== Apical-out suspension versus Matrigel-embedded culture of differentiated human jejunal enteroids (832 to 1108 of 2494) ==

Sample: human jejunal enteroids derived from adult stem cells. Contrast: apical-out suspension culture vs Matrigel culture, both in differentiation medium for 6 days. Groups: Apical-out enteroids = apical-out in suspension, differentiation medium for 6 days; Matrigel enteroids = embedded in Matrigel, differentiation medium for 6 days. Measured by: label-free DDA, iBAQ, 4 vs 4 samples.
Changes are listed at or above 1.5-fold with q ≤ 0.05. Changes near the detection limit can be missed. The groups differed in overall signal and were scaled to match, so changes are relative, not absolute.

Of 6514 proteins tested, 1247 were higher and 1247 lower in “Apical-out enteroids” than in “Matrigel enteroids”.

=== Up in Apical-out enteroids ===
AKR1C4 (Aldo-keto reductase family 1 member C4): 4.6×; ASL (Argininosuccinate lyase): 4.5×; ZNF705B/ZNF705D (Zinc finger protein 705B): 4.5×; ANO9 (Anoctamin-9): 4.5×; PTK2B (Protein-tyrosine kinase 2-beta): 4.5×; CYB5A (Cytochrome b5): 4.5×; KIF16B (Kinesin-like protein KIF16B): 4.5×; FHIP2A (FHF complex subunit HOOK interacting protein 2A): 4.5×; ARHGAP17 (Rho GTPase-activating protein 17): 4.5×; LUZP1 (Leucine zipper protein 1): 4.5×; PRR15L (Proline-rich protein 15-like protein): 4.5×; KGD4 (Alpha-ketoglutarate dehydrogenase component 4): 4.5×; ERAP2 (Endoplasmic reticulum aminopeptidase 2): 4.4×; VTN (Vitronectin): 4.4×; MID1 (E3 ubiquitin-protein ligase Midline-1): 4.4×; HECTD3 (E3 ubiquitin-protein ligase HECTD3): 4.4×; ITM2B (Integral membrane protein 2B): 4.4×; PPP1R37 (Protein phosphatase 1 regulatory subunit 37): 4.4×; PSEN1 (Presenilin-1): 4.4×; TREH (Trehalase): 4.4×; GNA11 (Guanine nucleotide-binding protein subunit alpha-11): 4.3×; SELENOS (Selenoprotein S): 4.3×; PRODH (Proline dehydrogenase 1, mitochondrial): 4.3×; Cltb (Clathrin light chain B): 4.3×; TMEM120A (Transmembrane protein 120A): 4.3×.
AKR7A3 (Aldo-keto reductase family 7 member A3): 4.3×; COBL (Protein cordon-bleu): 4.3×; PECR (Peroxisomal trans-2-enoyl-CoA reductase): 4.3×; RABL3 (Rab-like protein 3): 4.3×; PRKAG2 (5'-AMP-activated protein kinase subunit gamma-2): 4.2×; ATP1B3 (Sodium/potassium-transporting ATPase subunit beta-3): 4.2×; GATM (Glycine amidinotransferase, mitochondrial): 4.2×; GLRX (Glutaredoxin-1): 4.2×; CEACAM5 (Cell adhesion molecule CEACAM5): 4.2×; CLCN2 (Chloride channel protein 2): 4.2×; CKB (Creatine kinase B-type): 4.2×; Prkab2 (5'-AMP-activated protein kinase subunit beta-2): 4.2×; COX7C (Cytochrome c oxidase subunit 7C, mitochondrial): 4.1×; LIMA1 (LIM domain and actin-binding protein 1): 4.1×; TRIM26 (Tripartite motif-containing protein 26): 4.1×; SORBS3 (Vinexin): 4.1×; MTMR12 (Myotubularin-related protein 12): 4.1×; CDX2 (Homeobox protein CDX-2): 4×; TLCD3A (TLC domain-containing protein 3A): 4×; PTRH1 (Peptidyl-tRNA hydrolase): 4×; GCLC (Glutamate--cysteine ligase catalytic subunit): 4×; SPG11 (Spatacsin): 4×; ABHD4 ((Lyso)-N-acylphosphatidylethanolamine lipase): 4×; C11orf54 (Ester hydrolase C11orf54): 4×; NHERF1 (Na(+)/H(+) exchange regulatory cofactor NHE-RF1): 4×.
MT-CO1 (Cytochrome c oxidase subunit 1): 4×; OPTN (Optineurin): 4×; DGAT1 (Diacylglycerol O-acyltransferase 1): 4×; CGN (Cingulin): 3.9×; TBC1D13 (TBC1 domain family member 13): 3.9×; BLTP2 (Bridge-like lipid transfer protein family member 2): 3.9×; NCSTN (Nicastrin): 3.9×; TOR1AIP2 (Torsin-1A-interacting protein 2): 3.9×; NOSIP (Nitric oxide synthase-interacting protein): 3.9×; OAS1 (2'-5'-oligoadenylate synthase 1): 3.9×; ACY1 (Aminoacylase-1): 3.9×; PRXL2B (Prostamide/prostaglandin F synthase): 3.9×; STXBP5 (Syntaxin-binding protein 5): 3.9×; SLC35A3 (UDP-N-acetylglucosamine transporter): 3.9×; EPB41L1 (Band 4.1-like protein 1): 3.9×; APPL2 (DCC-interacting protein 13-beta): 3.9×; FAM177A1 (Protein FAM177A1): 3.9×; CTSB (Cathepsin B): 3.9×; Rap1a (Ras-related protein Rap-1A): 3.9×; PQBP1 (Polyglutamine-binding protein 1): 3.8×; HMGCS2 (Hydroxymethylglutaryl-CoA synthase, mitochondrial): 3.8×; HLA-F (HLA class I histocompatibility antigen, alpha chain F): 3.8×; ALDH6A1 (Methylmalonate-semialdehyde/malonate-semialdehyde dehydrogenase [acylating], mitochondrial): 3.8×; ACAD11 (Acyl-CoA dehydrogenase family member 11): 3.7×; IFNGR1 (Interferon gamma receptor 1): 3.7×.
ARRB2 (Beta-arrestin-2): 3.7×; GRAMD2B (GRAM domain-containing protein 2B): 3.7×; AGPAT3 (1-acyl-sn-glycerol-3-phosphate acyltransferase gamma): 3.7×; CMAS (N-acylneuraminate cytidylyltransferase): 3.7×; IQGAP2 (Ras GTPase-activating-like protein IQGAP2): 3.7×; ERAP1 (Endoplasmic reticulum aminopeptidase 1): 3.7×; ETFDH (Electron transfer flavoprotein-ubiquinone oxidoreductase, mitochondrial): 3.7×; FUCA1 (Tissue alpha-L-fucosidase): 3.6×; RNASEL (2-5A-dependent ribonuclease): 3.6×; ALOX5 (Polyunsaturated fatty acid 5-lipoxygenase): 3.6×; ERCC2 (General transcription and DNA repair factor IIH helicase subunit XPD): 3.6×; HGD (Homogentisate 1,2-dioxygenase): 3.6×; PEX11G (Peroxisomal membrane protein 11C): 3.6×; PLEKHG6 (Pleckstrin homology domain-containing family G member 6): 3.6×; NR3C1 (Glucocorticoid receptor): 3.6×; SH2D3A (SH2 domain-containing protein 3A): 3.6×; TMC4 (Voltage-gated chloride channel TMC4): 3.6×; HS1BP3 (HCLS1-binding protein 3): 3.5×; ATRN (Attractin): 3.5×; AAK1 (AP2-associated protein kinase 1): 3.5×; Rragc/Rragd (Ras-related GTP-binding protein C): 3.5×; AP5Z1 (AP-5 complex subunit zeta-1): 3.5×; GULP1 (PTB domain-containing engulfment adapter protein 1): 3.5×; SEPSECS (O-phosphoseryl-tRNA(Sec) selenium transferase): 3.5×; HYCC2 (Hyccin 2): 3.5×.
TJP3 (Tight junction protein ZO-3): 3.5×; PGRMC2 (Membrane-associated progesterone receptor component 2): 3.5×; INPP5K (Inositol polyphosphate 5-phosphatase K): 3.5×; MYH14 (Myosin-14): 3.5×; DNAJC25 (DnaJ homolog subfamily C member 25): 3.4×; CORO2A (Coronin-2A): 3.4×; HNF4G (Hepatocyte nuclear factor 4-gamma): 3.4×; PDLIM2 (PDZ and LIM domain protein 2): 3.4×; Numbl (Numb-like protein): 3.4×; TOM1 (Target of Myb1 membrane trafficking protein): 3.4×; SLC7A7 (Y+L amino acid transporter 1): 3.4×; AKR1A1 (Aldo-keto reductase family 1 member A1): 3.4×; NAAA (N-acylethanolamine-hydrolyzing acid amidase): 3.4×; PDE4DIP (Myomegalin): 3.4×; Stat3 (Signal transducer and activator of transcription 3): 3.4×; SLBP (Histone RNA hairpin-binding protein): 3.4×; TSSC4 (U5 small nuclear ribonucleoprotein TSSC4): 3.3×; ATP1A1 (Sodium/potassium-transporting ATPase subunit alpha-1): 3.3×; PAFAH2 (Platelet-activating factor acetylhydrolase 2, cytoplasmic): 3.3×; ALDH5A1 (Succinate-semialdehyde dehydrogenase, mitochondrial): 3.3×; CYP4F11 (Cytochrome P450 4F11): 3.3×; ACSL5 (Long-chain-fatty-acid--CoA ligase 5): 3.3×; PCYT1A (Choline-phosphate cytidylyltransferase A): 3.3×; ACOT2 (Acyl-coenzyme A thioesterase 2, mitochondrial): 3.3×; TMEM65 (Transmembrane protein 65): 3.3×.
CPTP (Ceramide-1-phosphate transfer protein): 3.3×; UPP1 (Uridine phosphorylase 1): 3.3×; DNAJB12 (DnaJ homolog subfamily B member 12): 3.3×; Atp1a4 (Sodium/potassium-transporting ATPase subunit alpha-4): 3.3×; COX6C (Cytochrome c oxidase subunit 6C): 3.3×; Ahcyl1 (S-adenosylhomocysteine hydrolase-like protein 1): 3.3×; CPS1 (Carbamoyl-phosphate synthase [ammonia], mitochondrial): 3.3×; PEBP1 (Phosphatidylethanolamine-binding protein 1): 3.3×; GIPC2 (PDZ domain-containing protein GIPC2): 3.3×; FAM83E (Protein FAM83E): 3.3×; MRPL43 (Large ribosomal subunit protein mL43): 3.3×; PXMP2 (Peroxisomal membrane protein 2): 3.2×; FXN (Frataxin, mitochondrial): 3.2×; NMI (N-myc-interactor): 3.2×.

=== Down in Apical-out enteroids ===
SPOUT1 (28S rRNA (uridine-N(3))-methyltransferase): 3.7×; PIK3C2B (Phosphatidylinositol 4-phosphate 3-kinase C2 domain-containing subunit beta): 3.7×; BAZ2A (Bromodomain adjacent to zinc finger domain protein 2A): 3.7×; NOB1 (RNA-binding protein NOB1): 3.7×; CD276 (CD276 antigen): 3.7×; PYCR3 (Pyrroline-5-carboxylate reductase 3): 3.7×; Tusc3 (Dolichyl-diphosphooligosaccharide--protein glycosyltransferase subunit TUSC3): 3.7×; CD81 (CD81 antigen): 3.7×; INTS5 (Integrator complex subunit 5): 3.6×; GLB1L2 (Beta-galactosidase-1-like protein 2): 3.6×; UBQLN4 (Ubiquilin-4): 3.6×; ACTR5 (Actin-related protein 5): 3.6×; ZMYM2 (Zinc finger MYM-type protein 2): 3.6×; HEATR1 (HEAT repeat-containing protein 1): 3.6×; SLC27A3 (Long-chain fatty acid transport protein 3): 3.6×; CYP2U1 (Cytochrome P450 2U1): 3.6×; GATAD2A (Transcriptional repressor p66-alpha): 3.6×; DDX47 (Probable ATP-dependent RNA helicase DDX47): 3.6×; HIKESHI (Protein Hikeshi): 3.6×; SLFN5 (Schlafen family member 5): 3.6×.
FOXK1 (Forkhead box protein K1): 3.6×; LRRC20 (Leucine-rich repeat-containing protein 20): 3.6×; PPAN (Suppressor of SWI4 1 homolog): 3.5×; MAP2K6 (Dual specificity mitogen-activated protein kinase kinase 6): 3.5×; SMAP2 (Stromal membrane-associated protein 2): 3.5×; IMP4 (U3 small nucleolar ribonucleoprotein protein IMP4): 3.5×; SREBF2 (Sterol regulatory element-binding protein 2): 3.5×; HYPK (Huntingtin-interacting protein K): 3.5×; ABCC1 (Multidrug resistance-associated protein 1): 3.5×; CANT1 (Soluble calcium-activated nucleotidase 1): 3.5×; DAG1 (Dystroglycan 1): 3.5×; PSME4 (Proteasome activator complex subunit 4): 3.5×; P4HTM (Transmembrane prolyl 4-hydroxylase): 3.5×; PAAF1 (Proteasomal ATPase-associated factor 1): 3.5×; CSTF2T (Cleavage stimulation factor subunit 2 tau variant): 3.5×; EMG1 (Ribosomal RNA small subunit methyltransferase NEP1): 3.5×; ACACA (Acetyl-CoA carboxylase 1): 3.4×; PSMG1 (Proteasome assembly chaperone 1): 3.4×; FEN1 (Flap endonuclease 1): 3.4×; ITGB4 (Integrin beta-4): 3.4×.
HPDL (4-hydroxyphenylpyruvate dioxygenase-like protein): 3.4×; TRIM65 (E3 ubiquitin-protein ligase TRIM65): 3.4×; TRMT1 (tRNA (guanine(26)-N(2))-dimethyltransferase): 3.4×; UGT8 (2-hydroxyacylsphingosine 1-beta-galactosyltransferase): 3.4×; NHERF2 (Na(+)/H(+) exchange regulatory cofactor NHE-RF2): 3.4×; RPAP1 (RNA polymerase II-associated protein 1): 3.4×; PARG (Poly(ADP-ribose) glycohydrolase): 3.4×; PRNP (Major prion protein): 3.4×; GATAD2B (Transcriptional repressor p66-beta): 3.4×; DHFR (Dihydrofolate reductase): 3.4×; WIZ (Protein Wiz): 3.4×; RNF114 (E3 ubiquitin-protein ligase RNF114): 3.4×; TBL3 (Transducin beta-like protein 3): 3.4×; SYTL1 (Synaptotagmin-like protein 1): 3.4×; ORC3 (Origin recognition complex subunit 3): 3.4×; ARL3 (ADP-ribosylation factor-like protein 3): 3.4×; FASN (Fatty acid synthase): 3.4×; CNDP1 (Beta-Ala-His dipeptidase): 3.3×; OSGEPL1 (tRNA N6-adenosine threonylcarbamoyltransferase, mitochondrial): 3.3×; NAT10 (RNA cytidine acetyltransferase): 3.3×.
HDAC1 (Histone deacetylase 1): 3.3×; TTL (Tubulin--tyrosine ligase): 3.3×; PPAT (Amidophosphoribosyltransferase): 3.3×; METTL3 (N(6)-adenosine-methyltransferase catalytic subunit METTL3): 3.3×; CGGBP1 (CGG triplet repeat-binding protein 1): 3.3×; FECH (Ferrochelatase, mitochondrial): 3.3×; EXOSC1 (Exosome complex component CSL4): 3.3×; RCL1 (RNA 3'-terminal phosphate cyclase-like protein): 3.3×; MRPL35 (Large ribosomal subunit protein bL35m): 3.3×; NBEAL2 (Neurobeachin-like protein 2): 3.3×; ARHGEF1 (Rho guanine nucleotide exchange factor 1): 3.3×; HAUS2 (HAUS augmin-like complex subunit 2): 3.3×; RDH5 (Retinol dehydrogenase 5): 3.3×; SMC5 (Structural maintenance of chromosomes protein 5): 3.3×; WDR75 (WD repeat-containing protein 75): 3.3×; RABGAP1 (Rab GTPase-activating protein 1): 3.3×; NEK6 (Serine/threonine-protein kinase Nek6): 3.2×; RRP1B (Ribosomal RNA processing protein 1 homolog B): 3.2×; USP22 (Ubiquitin carboxyl-terminal hydrolase 22): 3.2×; ANXA6 (Annexin A6): 3.2×.
HEATR3 (HEAT repeat-containing protein 3): 3.2×; CRLF3 (Cytokine receptor-like factor 3): 3.2×; DNASE2 (Deoxyribonuclease-2-alpha): 3.2×; ELP6 (Elongator complex protein 6): 3.2×; RAB3D (Ras-related protein Rab-3D): 3.2×; RBM28 (RNA-binding protein 28): 3.2×; Dr1 (Protein Dr1): 3.2×; SSRP1 (FACT complex subunit SSRP1): 3.2×; Rps15 (Small ribosomal subunit protein uS19): 3.2×; DDX39A (ATP-dependent RNA helicase DDX39A): 3.2×; NOC3L (Nucleolar complex protein 3 homolog): 3.2×; WAPL (Wings apart-like protein homolog): 3.2×; TMED8 (Protein TMED8): 3.2×; INTS13 (Integrator complex subunit 13): 3.2×; MAP4K4 (Mitogen-activated protein kinase kinase kinase kinase 4): 3.2×; ZNG1A/ZNG1B/ZNG1E/… (Zinc-regulated GTPase metalloprotein activator 1A): 3.2×; TBCD (Tubulin-specific chaperone D): 3.2×; MED12 (Mediator of RNA polymerase II transcription subunit 12): 3.2×; CALB2 (Calretinin): 3.2×; NTMT1 (N-terminal Xaa-Pro-Lys N-methyltransferase 1): 3.2×.
PRPF31 (U4/U6 small nuclear ribonucleoprotein Prp31): 3.2×; DPY19L1 (Protein C-mannosyl-transferase DPY19L1): 3.1×; AZGP1 (Zinc-alpha-2-glycoprotein): 3.1×; TANC1 (Protein TANC1): 3.1×; DDX21 (Nucleolar RNA helicase 2): 3.1×; IKBIP (Inhibitor of nuclear factor kappa-B kinase-interacting protein): 3.1×; DNTTIP2 (Deoxynucleotidyltransferase terminal-interacting protein 2): 3.1×; POLR2E (DNA-directed RNA polymerases I, II, and III subunit RPABC1): 3.1×; LRP1 (Prolow-density lipoprotein receptor-related protein 1): 3.1×; GMPS (GMP synthase [glutamine-hydrolyzing]): 3.1×; CRTC3 (CREB-regulated transcription coactivator 3): 3.1×; ARMC6 (Armadillo repeat-containing protein 6): 3.1×; ACLY (ATP-citrate synthase): 3.1×; SNRPG/SNRPGP15 (Small nuclear ribonucleoprotein G): 3.1×; NXN (Nucleoredoxin): 3.1×; DDX51 (ATP-dependent RNA helicase DDX51): 3.1×; OXLD1 (Oxidoreductase-like domain-containing protein 1): 3.1×; TTC27 (Tetratricopeptide repeat protein 27): 3.1×; DSG2 (Desmoglein-2): 3.1×; IRF2BP1 (Interferon regulatory factor 2-binding protein 1): 3.1×.
Rbbp4 (Histone-binding protein RBBP4): 3.1×; PLA2G4A (Cytosolic phospholipase A2): 3.1×; QTRT1 (Queuine tRNA-ribosyltransferase catalytic subunit 1): 3×; TERF2IP (Telomeric repeat-binding factor 2-interacting protein 1): 3×; GRWD1 (Glutamate-rich WD repeat-containing protein 1): 3×; BRAT1 (Integrator complex assembly factor BRAT1): 3×; POLR1C (DNA-directed RNA polymerases I and III subunit RPAC1): 3×; MTSS2 (Protein MTSS 2): 3×; M6PR (Cation-dependent mannose-6-phosphate receptor): 3×; NUP43 (Nucleoporin Nup43): 3×; Sbno1 (Protein strawberry notch homolog 1): 3×; DDX18 (ATP-dependent RNA helicase DDX18): 3×; PHF14 (PHD finger protein 14): 3×; PTDSS1 (Phosphatidylserine synthase 1): 3×; NUP210 (Nuclear pore membrane glycoprotein 210): 3×; TMX3 (Protein disulfide-isomerase TMX3): 3×; CLNS1A (Methylosome subunit pICln): 3×; RPAP3 (RNA polymerase II-associated protein 3): 3×.